Title: SAOUHSC_01467 (Penicillin-binding protein 2) in Staphylococcus aureus

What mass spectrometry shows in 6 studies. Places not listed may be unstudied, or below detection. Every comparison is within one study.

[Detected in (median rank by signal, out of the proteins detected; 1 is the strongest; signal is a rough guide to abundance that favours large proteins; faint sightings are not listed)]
  cultured cells: rank 380 of 1500 (6 studies, 210 to 500)

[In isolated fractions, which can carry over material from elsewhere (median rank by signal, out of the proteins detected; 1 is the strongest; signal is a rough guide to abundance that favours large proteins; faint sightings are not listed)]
  cultured cells, cell surface: rank 39 of 750 (1 study)
  cultured cells, culture medium: rank 100 of 800 (1 study)

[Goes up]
  sorafenib (1.5 µM) vs DMSO, in culture supernatant of Staphylococcus aureus NCTC 8325 cells: 4.6-fold (n=4)
  TiO2 nanotube surface vs plain 3D-printed titanium surface, in Staphylococcus aureus NCTC 8325 bacteria adhered to 3D-printed Ti-6Al-4V ELI surfaces for 8 h: 2-fold (n=3)